Chlorocebus sabaeus GOT1 Aspartate aminotransferase [A0A0D9R091]

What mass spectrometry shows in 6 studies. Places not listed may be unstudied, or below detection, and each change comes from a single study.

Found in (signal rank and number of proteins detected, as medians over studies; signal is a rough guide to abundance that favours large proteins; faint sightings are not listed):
COS-7 cells — #530 of 7900 (1 study)
Vero E6 cells (Chlorocebus sabaeus with Severe acute respiratory syndrome coronavirus 2) — #450 of 4300 (5 studies, 310 to 1200)
Vero E6 cells — #500 of 5100 (2 studies, 500 to 510)